## Lipids detected in negative-ion mode in livers of wild-type mice fed a high-fat diet

Livers were taken from wild-type mice that had eaten a high-fat diet for 10 weeks and were killed in the fed state. Each sample pooled liver from three mice. These animals are the controls for a liver-specific knockout of a gene suspected of driving fat synthesis in fatty liver. Negative-ion mode mainly detects free fatty acids and phospholipids such as phosphatidylethanolamines, phosphatidylinositols, phosphatidylserines and phosphatidylglycerols.

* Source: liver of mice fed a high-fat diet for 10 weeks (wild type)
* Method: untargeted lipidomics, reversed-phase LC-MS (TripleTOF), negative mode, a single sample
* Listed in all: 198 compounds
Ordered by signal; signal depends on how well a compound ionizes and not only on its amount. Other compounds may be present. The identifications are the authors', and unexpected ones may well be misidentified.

* FA 18:1
* FA 16:0
* FA 18:2
* FA 18:0
* Arachidonic acid
* PE 38:6
* PE 38:4
* PE 38:5
* PE 40:6
* PE P-34:1
* PC 38:6
* PE 36:4
* FA 20:1
* PS 38:4
* PC 36:4
* PC 38:4
* PC 34:1
* PC 34:2
* PE 40:7
* PC 36:2
* PC 36:3
* FA 20:2
* LPE 18:0
* PE 36:5
* PE 40:8
* PE P-36:4
* PE 36:2
* PE 36:3
* PE P-38:4
* PE 38:3
* PE 36:1
* PC 38:5
* PI 38:4
* PE 40:4
* PC 38:3
* PE P-40:4
* PE 38:7
* PC 36:1
* FA 20:0
* PE 40:5
* PC 40:6
* PE P-38:5
* LPE 18:1
* LPE 16:0
* PE 34:2
* PE 38:2
* LPE 20:4
* PS 40:6
* PE P-36:2
* PC 32:0
* PE P-38:6
* PG 36:2
* PE P-40:5
* PC 34:3
* LPE 22:6
* FA 22:1
* PE P-36:1
* PG 40:7
* PE P-38:3
* PE 34:3
* PE 34:1
* PC 36:5
* FA 22:0
* PE P-40:6
* PG 34:1
* PC 38:2
* PC 34:0
* PE 37:4
* FA 22:3
* PE 42:10
* PC 38:7
* FA 24:1
* PE 38:1
* PC 40:7
* PE 39:7
* PE P-34:2
* PG 44:12
* PG 36:3
* PG 40:8
* PC 40:8
* PG 38:4
* PG 34:0
* PI 38:3
* PE 39:6
* PC 32:1
* PE 39:4
* PC 40:4
* PE 42:6
* PC 37:4
* PE P-36:3
* PG 38:5
* PE 37:6
* PE P-42:6
* PE 37:5
* FA 22:2
* PG 34:2
* PG 44:11
* PE 42:7
* PE P-42:5
* Cer 18:1;O2/24:1
* PC 32:2
* PE P-38:1
* LPE 18:2
* PG 36:4
* FA 24:0
* PC 42:10
* PE P-38:2
* PG 40:6
* PG 42:10
* PC 34:4
* PE P-42:4
* PG 38:6
* PC 35:2
* PS 36:4
* PE 40:2
* PC 36:6
* PI 36:4
* PG 42:9
* PE 35:2
* PC 35:1
* Cer 18:1;O2/20:0
* FA 24:2
* PS 38:6
* CL 72:7
* Cer 18:1;O2/24:0
* PC 33:1
* PC 33:2
* PE 35:4
* PS 40:4
* PE 42:8
* PE 39:3
* PE 36:0
* PI 38:5
* PC 40:3
* PS 38:5
* Cer 18:1;O2/16:0
* LPE 20:3
* CL 72:8
* PG 40:5
* LPE 22:5
* PC 39:6
* PC 39:4
* PG 38:3
* PE 37:2
* PE 40:9
* PG 44:10
* PC 37:3
* PI 36:2
* PC 37:2
* PG 38:7
* Cer 18:1;O2/18:0
* PE 32:1
* PE 32:0
* CL 72:6
* PC 40:9
* PC 42:5
* LPE 20:1
* LPE 17:0
* PC 39:7
* PC 35:3
* FA 24:3
* PE 36:6
* PE 41:4
* PG 38:2
* PC 39:5
* LPE 16:1
* PG 36:1
* PC 42:7
* PE 33:2
* PE 35:1
* PE 35:3
* PG 40:9
* PE 35:0
* PE 34:4
* PA 34:2
* LPE 19:0
* PS 37:4
* CL 74:8
* PC 42:6
* LPE 20:2
* PC 42:8
* PE P-36:5
* LPE 22:4
* PE 32:2
* PC 30:1
* PG 34:3
* PG 36:5
* PG 44:9
* CL 74:9
* PG 32:1
* LPE 20:0
* PG 42:11
* PC 44:12
* CL 76:10
* PC 42:11
* PE 33:1
* PG 33:0
* CerP 34:1

Common dietary and hepatic free fatty acids lead the list: oleic (18:1), palmitic (16:0), linoleic (18:2), stearic (18:0) and arachidonic acid. Phosphatidylethanolamines with polyunsaturated totals such as 38:6 and 38:4 are the most prominent phospholipids, consistent with the docosahexaenoic- and arachidonic-rich membranes of liver. Ionization efficiency differs between lipid classes, and some free fatty acid signal can arise from fragmentation in the ion source, so ranks across classes do not reflect true amounts.